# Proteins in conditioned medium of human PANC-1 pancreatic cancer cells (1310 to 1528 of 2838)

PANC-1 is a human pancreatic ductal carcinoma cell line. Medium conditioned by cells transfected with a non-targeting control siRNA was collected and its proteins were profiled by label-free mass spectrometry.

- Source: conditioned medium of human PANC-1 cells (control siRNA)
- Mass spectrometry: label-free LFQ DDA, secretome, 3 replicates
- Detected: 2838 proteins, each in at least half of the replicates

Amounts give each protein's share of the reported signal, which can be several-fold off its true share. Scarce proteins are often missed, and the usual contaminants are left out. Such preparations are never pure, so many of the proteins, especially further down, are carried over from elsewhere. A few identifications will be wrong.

1310. Vigilin (HDLBP) [Q00341] — 57 ppm, annotated in: cytoplasm and nucleus
1311. N-acetyl-D-glucosamine kinase (NAGK) [Q9UJ70] — 56 ppm
1312. Ensconsin (MAP7) [Q14244] — 56 ppm, annotated in: cytoplasm and perinuclear region
1313. Transforming acidic coiled-coil-containing protein 2 (TACC2) [O95359] — 56 ppm, annotated in: cytoplasm and nucleus
1314. Ubiquilin-4 (UBQLN4) [Q9NRR5] — 56 ppm, annotated in: nucleus and cytoplasm
1315. Unconventional myosin-Ic (MYO1C) [O00159] — 56 ppm, annotated in: cytoplasm and nucleus
1316. Isopentenyl-diphosphate Delta-isomerase 1 (IDI1) [Q13907] — 56 ppm, annotated in: peroxisome
1317. Hydroxymethylglutaryl-CoA synthase, cytoplasmic (HMGCS1) [Q01581] — 55 ppm, annotated in: cytoplasm
1318. Apoptosis-inducing factor 1, mitochondrial (AIFM1) [O95831] — 55 ppm, annotated in: mitochondrion and cytoplasm
1319. Sorting nexin-1 (SNX1) [Q13596] — 55 ppm, annotated in: endosome membrane and Golgi
1320. Transcriptional activator protein Pur-alpha (PURA) [Q00577] — 55 ppm, annotated in: nucleus
1321. Ras-related protein Rab-14 (RAB14) [P61106] — 55 ppm, annotated in: recycling endosome and early endosome membrane
1322. Phenylalanine--tRNA ligase alpha subunit (FARSA) [Q9Y285] — 55 ppm, annotated in: cytoplasm
1323. Omega-amidase NIT2 (NIT2) [Q9NQR4] — 55 ppm, annotated in: cytoplasm
1324. Aspartyl/asparaginyl beta-hydroxylase (ASPH) [Q12797] — 55 ppm, annotated in: endoplasmic reticulum and sarcoplasmic reticulum membrane
1325. Sperm-associated antigen 7 (SPAG7) [O75391] — 54 ppm, annotated in: nucleus
1326. N-acetyllactosaminide beta-1,6-N-acetylglucosaminyl-transferase (GCNT2) [Q8N0V5] — 54 ppm, annotated in: Golgi
1327. Protein phosphatase 1 regulatory subunit 12A (PPP1R12A) [O14974] — 54 ppm, annotated in: cytoplasm and cytoskeleton
1328. Arylsulfatase A (ARSA) [P15289] — 54 ppm, annotated in: endoplasmic reticulum and lysosome
1329. Coiled-coil domain-containing protein 6 (CCDC6) [Q16204] — 54 ppm, annotated in: cytoplasm and cytoskeleton
1330. L-aminoadipate-semialdehyde dehydrogenase-phosphopantetheinyl transferase (AASDHPPT) [Q9NRN7] — 54 ppm, annotated in: cytoplasm and cytosol
1331. Acylphosphatase-1 (ACYP1) [P07311] — 54 ppm
1332. Glutamate--cysteine ligase catalytic subunit (GCLC) [P48506] — 54 ppm
1333. Vesicle-trafficking protein SEC22b (SEC22B) [O75396] — 54 ppm, annotated in: endoplasmic reticulum and Golgi
1334. Polypeptide N-acetylgalactosaminyltransferase 1 (GALNT1) [Q10472] — 54 ppm, annotated in: Golgi and secreted
1335. WD40 repeat-containing protein SMU1 (SMU1) [Q2TAY7] — 54 ppm, annotated in: cytoplasm and nucleus
1336. Osteoclast-stimulating factor 1 (OSTF1) [Q92882] — 54 ppm, annotated in: cytoplasm
1337. Sorcin (SRI) [P30626] — 54 ppm, annotated in: cytoplasm and sarcoplasmic reticulum membrane
1338. Autophagy-related protein 16-1 (ATG16L1) [Q676U5] — 54 ppm, annotated in: cytoplasm and preautophagosomal structure membrane
1339. Testin (TES) [Q9UGI8] — 53 ppm, annotated in: cytoplasm and cell junction
1340. RNA-binding protein 12 (RBM12) [Q9NTZ6] — 53 ppm, annotated in: nucleus
1341. Glutamate--cysteine ligase regulatory subunit (GCLM) [P48507] — 53 ppm
1342. Caveolae-associated protein 1 (CAVIN1) [Q6NZI2] — 53 ppm, annotated in: membrane and caveola
1343. Thrombospondin type-1 domain-containing protein 4 (THSD4) [Q6ZMP0] — 53 ppm, annotated in: secreted and extracellular space
1344. Torsin-1B (TOR1B) [O14657] — 53 ppm, annotated in: endoplasmic reticulum and nucleus
1345. Ephrin type-B receptor 4 (EPHB4) [P54760] — 53 ppm, annotated in: cell membrane
1346. Protein MEMO1 (MEMO1) [Q9Y316] — 53 ppm
1347. Beta-1,4-galactosyltransferase 3 (B4GALT3) [O60512] — 53 ppm, annotated in: Golgi
1348. Ran-binding protein 3 (RANBP3) [Q9H6Z4] — 53 ppm, annotated in: cytoplasm and nucleus
1349. Selenide, water dikinase 1 (SEPHS1) [P49903] — 53 ppm, annotated in: cell membrane and nucleus
1350. Large ribosomal subunit protein uL30 (RPL7) [P18124] — 53 ppm, annotated in: cytoplasm
1351. Coiled-coil-helix-coiled-coil-helix domain-containing protein 2 (CHCHD2/CHCHD2P9) [Q9Y6H1] — 53 ppm, annotated in: nucleus and mitochondrion
1352. Protein phosphatase 1F (PPM1F) [P49593] — 52 ppm
1353. Glycogen debranching enzyme (AGL) [P35573] — 52 ppm, annotated in: cytoplasm
1354. SWI/SNF-related matrix-associated actin-dependent regulator of chromatin subfamily E member 1 (SMARCE1) [Q969G3] — 52 ppm, annotated in: nucleus
1355. Discoidin, CUB and LCCL domain-containing protein 2 (DCBLD2) [Q96PD2] — 52 ppm, annotated in: membrane
1356. Chromodomain-helicase-DNA-binding protein 4 (CHD4) [Q14839] — 52 ppm, annotated in: nucleus and cytoplasm
1357. Parafibromin (CDC73) [Q6P1J9] — 52 ppm, annotated in: nucleus
1358. Anillin (ANLN) [Q9NQW6] — 52 ppm, annotated in: nucleus and cytoplasm
1359. Kinesin light chain 1 (KLC1) [Q07866] — 52 ppm, annotated in: cell projection and growth cone
1360. Aflatoxin B1 aldehyde reductase member 2 (AKR7A2) [O43488] — 51 ppm, annotated in: mitochondrion and Golgi
1361. Protein FAM136A (FAM136A) [Q96C01] — 51 ppm
1362. Septin-8 (SEPTIN8) [Q92599] — 51 ppm, annotated in: cytoplasm and cytoskeleton
1363. Peptidyl-prolyl cis-trans isomerase NIMA-interacting 1 (PIN1) [Q13526] — 51 ppm, annotated in: nucleus and cytoplasm
1364. Ephrin-B1 (EFNB1) [P98172] — 51 ppm, annotated in: cell membrane and membrane raft
1365. Sec1 family domain-containing protein 1 (SCFD1) [Q8WVM8] — 51 ppm, annotated in: cytoplasm and endoplasmic reticulum
1366. N-acetyllactosaminide beta-1,3-N-acetylglucosaminyltransferase 2 (B3GNT2) [Q9NY97] — 51 ppm, annotated in: Golgi
1367. Secernin-3 (SCRN3) [Q0VDG4] — 51 ppm
1368. Large ribosomal subunit protein uL5 (RPL11) [P62913] — 51 ppm, annotated in: nucleus and nucleolus
1369. 26S proteasome non-ATPase regulatory subunit 10 (PSMD10) [O75832] — 51 ppm, annotated in: cytoplasm and nucleus
1370. Charged multivesicular body protein 4a (CHMP4A) [Q9BY43] — 51 ppm, annotated in: cytoplasmic vesicle membrane and late endosome membrane
1371. Serine/threonine-protein phosphatase 4 regulatory subunit 2 (PPP4R2) [Q9NY27] — 51 ppm, annotated in: cytoplasm and cytoskeleton
1372. V-type proton ATPase subunit C 1 (ATP6V1C1) [P21283] — 51 ppm, annotated in: cytoplasmic vesicle and secretory vesicle
1373. Pro-neuregulin-1, membrane-bound isoform (NRG1) [Q02297] — 51 ppm, annotated in: cell membrane and secreted
1374. Delta(3,5)-Delta(2,4)-dienoyl-CoA isomerase, mitochondrial (ECH1) [Q13011] — 51 ppm, annotated in: mitochondrion and peroxisome
1375. Sorting nexin-5 (SNX5) [Q9Y5X3] — 50 ppm, annotated in: endosome and early endosome
1376. SLIT and NTRK-like protein 6 (SLITRK6) [Q9H5Y7] — 50 ppm, annotated in: cell membrane
1377. Large ribosomal subunit protein eL20 (RPL18A) [Q02543] — 50 ppm, annotated in: cytoplasm
1378. Tubulin alpha-1C chain (TUBA1C) [Q9BQE3] — 50 ppm, annotated in: cytoplasm and cytoskeleton
1379. Cytosolic purine 5'-nucleotidase (NT5C2) [P49902] — 50 ppm, annotated in: cytoplasm and cytosol
1380. Proteasomal ubiquitin receptor ADRM1 (ADRM1) [Q16186] — 50 ppm, annotated in: cytoplasm and nucleus
1381. Heterogeneous nuclear ribonucleoprotein U-like protein 2 (HNRNPUL2) [Q1KMD3] — 50 ppm, annotated in: nucleus
1382. High mobility group nucleosome-binding domain-containing protein 3 (HMGN3) [Q15651] — 50 ppm, annotated in: nucleus
1383. Endoplasmic reticulum mannosyl-oligosaccharide 1,2-alpha-mannosidase (MAN1B1) [Q9UKM7] — 50 ppm, annotated in: endoplasmic reticulum
1384. Mth938 domain-containing protein (AAMDC) [Q9H7C9] — 50 ppm, annotated in: cytoplasm
1385. STAM-binding protein (STAMBP) [O95630] — 49 ppm, annotated in: nucleus and membrane
1386. Adenosine deaminase (ADA) [P00813] — 49 ppm, annotated in: cell membrane and cell junction
1387. Mammalian ependymin-related protein 1 (EPDR1) [Q9UM22] — 49 ppm, annotated in: lysosome and secreted
1388. Protein diaphanous homolog 2 (DIAPH2) [O60879] — 49 ppm, seen in 2 of 3, annotated in: cytoplasm and cytosol
1389. Cell cycle and apoptosis regulator protein 2 (CCAR2) [Q8N163] — 49 ppm, annotated in: nucleus and cytoplasm
1390. Retinal rod rhodopsin-sensitive cGMP 3',5'-cyclic phosphodiesterase subunit delta (PDE6D) [O43924] — 49 ppm, annotated in: cytoplasm and cytosol
1391. ELAV-like protein 4 (ELAVL4) [P26378] — 49 ppm, annotated in: cytoplasm and perikaryon
1392. Copper chaperone for superoxide dismutase (CCS) [O14618] — 49 ppm, annotated in: cytoplasm
1393. Dual specificity mitogen-activated protein kinase kinase 1 (MAP2K1) [Q02750] — 49 ppm, annotated in: cytoplasm and cytoskeleton
1394. Cyclin-dependent kinase 6 (CDK6) [Q00534] — 48 ppm, annotated in: cytoplasm and nucleus
1395. Programmed cell death protein 6 (PDCD6) [O75340] — 48 ppm, annotated in: endoplasmic reticulum and cytoplasmic vesicle
1396. Protein NDRG1 (NDRG1) [Q92597] — 48 ppm, annotated in: cytoplasm and cytosol
1397. Protein phosphatase inhibitor 2 (PPP1R2/PPP1R2B) [P41236] — 48 ppm
1398. CMP-N-acetylneuraminate-poly-alpha-2,8-sialyltransferase (ST8SIA4) [Q92187] — 48 ppm, annotated in: Golgi and secreted
1399. Lysosome-associated membrane glycoprotein 1 (LAMP1) [P11279] — 48 ppm, annotated in: lysosome and endosome membrane
1400. Breast cancer anti-estrogen resistance protein 1 (BCAR1) [P56945] — 48 ppm, annotated in: cell junction and focal adhesion
1401. GrpE protein homolog 1, mitochondrial (GRPEL1) [Q9HAV7] — 48 ppm, annotated in: mitochondrion
1402. Ras-related protein Rap-1b (RAP1B/RAP1BL) [P61224] — 48 ppm, annotated in: cell membrane and cytoplasm
1403. Beta-galactosidase (GLB1) [P16278] — 47 ppm, annotated in: lysosome and cytoplasm
1404. Protein Smaug homolog 2 (SAMD4B) [Q5PRF9] — 47 ppm, annotated in: cytoplasm and nucleus
1405. Eukaryotic translation elongation factor 1 epsilon-1 (EEF1E1) [O43324] — 47 ppm, annotated in: cytoplasm and cytosol
1406. Core histone macro-H2A.1 (MACROH2A1) [O75367] — 47 ppm, annotated in: nucleus and chromosome
1407. Lipoma-preferred partner (LPP) [Q93052] — 47 ppm, annotated in: nucleus and cytoplasm
1408. CLIP-associating protein 1 (CLASP1) [Q7Z460] — 47 ppm, annotated in: cytoplasm and cytoskeleton
1409. Dynamin-2 (DNM2) [P50570] — 47 ppm, annotated in: cytoplasm and cytoskeleton
1410. c-Myc-binding protein (MYCBP) [Q99417] — 47 ppm, annotated in: cytoplasm and nucleus
1411. Oxidized purine nucleoside triphosphate hydrolase (NUDT1) [P36639] — 47 ppm, annotated in: cytoplasm and cytosol
1412. Protein argonaute-2 (AGO2) [Q9UKV8] — 47 ppm, annotated in: cytoplasm and p-body
1413. Oncostatin-M-specific receptor subunit beta (OSMR) [Q99650] — 47 ppm, annotated in: membrane
1414. Adenylate kinase isoenzyme 1 (AK1) [P00568] — 47 ppm, annotated in: cytoplasm
1415. Small ribosomal subunit protein uS9 (RPS16) [P62249] — 47 ppm, annotated in: cytoplasm and nucleus
1416. Protein S100-A13 (S100A13) [Q99584] — 46 ppm, annotated in: cytoplasm and secreted
1417. WD repeat-containing protein 44 (WDR44) [Q5JSH3] — 46 ppm, annotated in: cytoplasm and cytosol
1418. Serine/threonine-protein phosphatase 2A 56 kDa regulatory subunit delta isoform (PPP2R5D) [Q14738] — 46 ppm, annotated in: cytoplasm and nucleus
1419. Epididymis-specific alpha-mannosidase (MAN2B2) [Q9Y2E5] — 46 ppm, annotated in: secreted
1420. Uncharacterized protein C1orf50 (C1orf50) [Q9BV19] — 46 ppm
1421. Leucine-rich repeat-containing protein 4B (LRRC4B) [Q9NT99] — 46 ppm, seen in 2 of 3, annotated in: membrane and presynaptic cell membrane
1422. Trophoblast glycoprotein (TPBG) [Q13641] — 46 ppm, annotated in: cell membrane
1423. Vinexin (SORBS3) [O60504] — 46 ppm, annotated in: cell junction and cytoplasm
1424. Protein O-GlcNAcase (OGA) [O60502] — 46 ppm, annotated in: nucleus and cytoplasm
1425. Peptidyl-prolyl cis-trans isomerase D (PPID) [Q08752] — 45 ppm, annotated in: cytoplasm and nucleus
1426. IST1 homolog (IST1) [P53990] — 45 ppm, annotated in: cytoplasmic vesicle and cytoplasm
1427. WW domain-binding protein 2 (WBP2) [Q969T9] — 45 ppm, annotated in: cytoplasm and nucleus
1428. Structural maintenance of chromosomes protein 3 (SMC3) [Q9UQE7] — 45 ppm, annotated in: nucleus and chromosome
1429. Nucleobindin-2 (NUCB2) [P80303] — 45 ppm, annotated in: Golgi and membrane
1430. Septin-10 (SEPTIN10) [Q9P0V9] — 45 ppm, annotated in: cytoplasm and cytoskeleton
1431. Cleavage stimulation factor subunit 1 (CSTF1) [Q05048] — 45 ppm, annotated in: nucleus
1432. YTH domain-containing family protein 2 (YTHDF2) [Q9Y5A9] — 45 ppm, annotated in: cytoplasm and cytosol
1433. Serine/threonine-protein phosphatase 4 catalytic subunit (PPP4C) [P60510] — 45 ppm, annotated in: cytoplasm and nucleus
1434. Cell division cycle and apoptosis regulator protein 1 (CCAR1) [Q8IX12] — 45 ppm, annotated in: cytoplasm and perinuclear region
1435. General transcription factor IIF subunit 1 (GTF2F1) [P35269] — 45 ppm, annotated in: nucleus
1436. Peptidyl-prolyl cis-trans isomerase H (PPIH) [O43447] — 45 ppm, annotated in: nucleus and cytoplasm
1437. Serine/threonine-protein phosphatase PP1-beta catalytic subunit (PPP1CB) [P62140] — 45 ppm, annotated in: cytoplasm and nucleus
1438. Low-density lipoprotein receptor-related protein 8 (LRP8) [Q14114] — 45 ppm, annotated in: cell membrane and secreted
1439. COP9 signalosome complex subunit 7b (COPS7B) [Q9H9Q2] — 44 ppm, annotated in: cytoplasm and nucleus
1440. mRNA turnover protein 4 homolog (MRTO4) [Q9UKD2] — 44 ppm, annotated in: nucleus and nucleolus
1441. Ribosome maturation protein SBDS (SBDS) [Q9Y3A5] — 44 ppm, annotated in: cytoplasm and nucleus
1442. DnaJ homolog subfamily A member 2 (DNAJA2) [O60884] — 44 ppm, annotated in: membrane
1443. Active breakpoint cluster region-related protein (ABR) [Q12979] — 44 ppm, annotated in: cell projection and dendritic spine
1444. Ethylmalonyl-CoA decarboxylase (ECHDC1) [Q9NTX5] — 44 ppm, annotated in: cytoplasm and cytosol
1445. Cystathionine beta-synthase (CBS) [P35520] — 44 ppm, annotated in: cytoplasm and nucleus
1446. Peptide-N(4)-(N-acetyl-beta-glucosaminyl)asparagine amidase (NGLY1) [Q96IV0] — 44 ppm, annotated in: cytoplasm
1447. NHL repeat-containing protein 2 (NHLRC2) [Q8NBF2] — 44 ppm, annotated in: cytoplasm and cytosol
1448. DNA-directed RNA polymerases I, II, and III subunit RPABC3 (POLR2H) [P52434] — 44 ppm, annotated in: nucleus and nucleolus
1449. Supervillin (SVIL) [O95425] — 44 ppm, annotated in: cell membrane and cytoplasm
1450. Serine hydrolase RBBP9 (RBBP9) [O75884] — 44 ppm
1451. Protein OS-9 (OS9) [Q13438] — 44 ppm, annotated in: endoplasmic reticulum
1452. BRO1 domain-containing protein BROX (BROX) [Q5VW32] — 43 ppm, annotated in: nucleus
1453. Lymphokine-activated killer T-cell-originated protein kinase (PBK) [Q96KB5] — 43 ppm
1454. Neurolysin, mitochondrial (NLN) [Q9BYT8] — 43 ppm, annotated in: mitochondrion and cytoplasm
1455. Large ribosomal subunit protein eL42 (RPL36A) [P83881] — 43 ppm, annotated in: cytoplasm
1456. FK506-binding protein 15 (FKBP15) [Q5T1M5] — 43 ppm, annotated in: cytoplasm and cell projection
1457. Exportin-7 (XPO7) [Q9UIA9] — 43 ppm, annotated in: cytoplasm and nucleus
1458. Dynamin-like GTPase OPA1, mitochondrial (OPA1) [O60313] — 43 ppm, annotated in: mitochondrion
1459. LIM and cysteine-rich domains protein 1 (LMCD1) [Q9NZU5] — 43 ppm, annotated in: cytoplasm and nucleus
1460. Toll-interacting protein (TOLLIP) [Q9H0E2] — 43 ppm, annotated in: cytoplasm and endosome
1461. Proteasome inhibitor PI31 subunit (PSMF1) [Q92530] — 43 ppm, annotated in: cytoplasm and endoplasmic reticulum
1462. Large ribosomal subunit protein eL15 (RPL15) [P61313] — 43 ppm, annotated in: cytoplasm
1463. Zinc finger CCCH domain-containing protein 15 (ZC3H15) [Q8WU90] — 43 ppm, annotated in: cytoplasm and nucleus
1464. Platelet-derived growth factor subunit B (PDGFB) [P01127] — 43 ppm, seen in 2 of 3, annotated in: secreted
1465. Ubiquitin carboxyl-terminal hydrolase 24 (USP24) [Q9UPU5] — 43 ppm
1466. Alpha-soluble NSF attachment protein (NAPA) [P54920] — 43 ppm, annotated in: cell membrane
1467. Importin-4 (IPO4) [Q8TEX9] — 43 ppm, annotated in: cytoplasm and nucleus
1468. Fumarylacetoacetase (FAH) [P16930] — 43 ppm
1469. 26S proteasome non-ATPase regulatory subunit 8 (PSMD8) [P48556] — 43 ppm
1470. Cartilage-associated protein (CRTAP) [O75718] — 43 ppm, annotated in: secreted and extracellular space
1471. Luc7-like protein 3 (LUC7L3) [O95232] — 43 ppm, annotated in: nucleus
1472. Amidophosphoribosyltransferase (PPAT) [Q06203] — 42 ppm
1473. Ras-related protein Rab-6A (RAB6A) [P20340] — 42 ppm, annotated in: Golgi and cytoplasmic vesicle
1474. Protein phosphatase 1B (PPM1B) [O75688] — 42 ppm, annotated in: cytoplasm and cytosol
1475. Targeting protein for Xklp2 (TPX2) [Q9ULW0] — 42 ppm, annotated in: nucleus and cytoplasm
1476. Myelin expression factor 2 (MYEF2) [Q9P2K5] — 42 ppm, annotated in: nucleus
1477. Endophilin-A2 (SH3GL1) [Q99961] — 42 ppm, annotated in: cytoplasm and early endosome membrane
1478. Large ribosomal subunit protein eL33 (RPL35A) [P18077] — 42 ppm, annotated in: cytoplasm
1479. Rap1 GTPase-GDP dissociation stimulator 1 (RAP1GDS1) [P52306] — 42 ppm, annotated in: cytoplasm and cytosol
1480. Liprin-alpha-1 (PPFIA1) [Q13136] — 42 ppm, annotated in: cytoplasm and cell cortex
1481. NudC domain-containing protein 2 (NUDCD2) [Q8WVJ2] — 42 ppm, annotated in: chromosome and centromere
1482. Immunoglobulin superfamily member 8 (IGSF8) [Q969P0] — 42 ppm, annotated in: cell membrane
1483. Protein NOXP20 (FAM114A1) [Q8IWE2] — 42 ppm, annotated in: cytoplasm
1484. Leukemia inhibitory factor (LIF) [P15018] — 42 ppm, annotated in: secreted
1485. Plexin-B2 (PLXNB2) [O15031] — 41 ppm, annotated in: cell membrane
1486. Sodium/potassium-transporting ATPase subunit alpha-1 (ATP1A1) [P05023] — 41 ppm, annotated in: cell membrane and basolateral cell membrane
1487. Serine/threonine-protein phosphatase 2A 55 kDa regulatory subunit B alpha isoform (PPP2R2A) [P63151] — 41 ppm
1488. LIM domain and actin-binding protein 1 (LIMA1) [Q9UHB6] — 41 ppm, annotated in: cytoplasm and cell junction
1489. Junctional adhesion molecule A (F11R) [Q9Y624] — 41 ppm, annotated in: cell junction and tight junction
1490. Neurogenic locus notch homolog protein 2 (NOTCH2) [Q04721] — 41 ppm, annotated in: cell membrane and nucleus
1491. Xyloside xylosyltransferase 1 (XXYLT1) [Q8NBI6] — 41 ppm, annotated in: endoplasmic reticulum
1492. Ubiquitin-conjugating enzyme E2 variant 2 (UBE2V2) [Q15819] — 41 ppm
1493. Serine/threonine-protein kinase PAK 4 (PAK4) [O96013] — 41 ppm, annotated in: cytoplasm
1494. Aspartyl aminopeptidase (DNPEP) [Q9ULA0] — 41 ppm, annotated in: cytoplasm
1495. DNA-dependent protein kinase catalytic subunit (PRKDC) [P78527] — 41 ppm, annotated in: nucleus and nucleolus
1496. Complement decay-accelerating factor (CD55) [P08174] — 41 ppm, annotated in: cell membrane and secreted
1497. Striatin (STRN) [O43815] — 41 ppm, annotated in: cytoplasm and membrane
1498. Hydroxyacylglutathione hydrolase, mitochondrial (HAGH) [Q16775] — 40 ppm, annotated in: mitochondrion and cytoplasm
1499. Proteasome assembly chaperone 4 (PSMG4) [Q5JS54] — 40 ppm
1500. Tight junction protein 2 (TJP2) [Q9UDY2] — 40 ppm, annotated in: cell junction and adherens junction
1501. Acid ceramidase (ASAH1) [Q13510] — 40 ppm, annotated in: lysosome and secreted
1502. Protein IWS1 homolog (IWS1) [Q96ST2] — 40 ppm, annotated in: nucleus
1503. Remodeling and spacing factor 1 (RSF1) [Q96T23] — 40 ppm, annotated in: nucleus
1504. Guanine nucleotide-binding protein G(i) subunit alpha-2 (GNAI2) [P04899] — 40 ppm, annotated in: cytoplasm and cytoskeleton
1505. Ribonucleoside-diphosphate reductase subunit M2 (RRM2) [P31350] — 40 ppm, annotated in: cytoplasm and nucleus
1506. Sorting nexin-6 (SNX6) [Q9UNH7] — 40 ppm, annotated in: early endosome and early endosome membrane
1507. Glycoprotein endo-alpha-1,2-mannosidase (MANEA) [Q5SRI9] — 40 ppm, annotated in: Golgi
1508. 40S ribosomal protein S15a (RPS15A) [I3L3P7] — 40 ppm
1509. Semaphorin-3A (SEMA3A) [Q14563] — 40 ppm, annotated in: secreted
1510. 26S proteasome non-ATPase regulatory subunit 14 (PSMD14) [O00487] — 39 ppm
1511. Protein disulfide isomerase CRELD2 (CRELD2) [Q6UXH1] — 39 ppm, annotated in: endoplasmic reticulum
1512. Large ribosomal subunit protein eL36 (RPL36) [Q9Y3U8] — 39 ppm, annotated in: cytoplasm and cytosol
1513. Protocadherin-7 (PCDH7) [O60245] — 39 ppm, annotated in: cell membrane
1514. Gem-associated protein 5 (GEMIN5) [Q8TEQ6] — 39 ppm, annotated in: nucleus and nucleoplasm
1515. Small nuclear ribonucleoprotein Sm D3 (SNRPD3) [P62318] — 39 ppm, annotated in: cytoplasm and cytosol
1516. Ras-related protein Rab-7a (RAB7A) [P51149] — 39 ppm, annotated in: cytoplasmic vesicle and phagosome membrane
1517. Polyadenylate-binding protein 4 (PABPC4) [Q13310] — 39 ppm, annotated in: cytoplasm
1518. AP-3 complex subunit beta-1 (AP3B1) [O00203] — 39 ppm, annotated in: cytoplasmic vesicle and clathrin-coated vesicle membrane
1519. TAR DNA-binding protein 43 (TARDBP) [Q13148] — 39 ppm, annotated in: nucleus and cytoplasm
1520. Cullin-5 (CUL5) [Q93034] — 39 ppm, annotated in: nucleus
1521. Pre-mRNA-splicing factor SPF27 (BCAS2) [O75934] — 39 ppm, annotated in: nucleus and nucleolus
1522. Small ribosomal subunit protein eS24 (RPS24) [P62847] — 39 ppm, annotated in: cytoplasm and nucleus
1523. Cytochrome c oxidase assembly factor 4 homolog, mitochondrial (COA4) [Q9NYJ1] — 38 ppm, annotated in: mitochondrion
1524. Clustered mitochondria protein homolog (CLUH) [O75153] — 38 ppm, annotated in: cytoplasm and cytoplasmic granule
1525. Rab3 GTPase-activating protein catalytic subunit (RAB3GAP1) [Q15042] — 38 ppm, annotated in: cytoplasm and endoplasmic reticulum
1526. ADP-ribose pyrophosphatase, mitochondrial (NUDT9) [Q9BW91] — 38 ppm, annotated in: mitochondrion
1527. Glutamate dehydrogenase 1, mitochondrial (GLUD1/GLUD2) [P00367] — 38 ppm, annotated in: mitochondrion and endoplasmic reticulum
1528. Galactose mutarotase (GALM) [Q96C23] — 38 ppm, annotated in: cytoplasm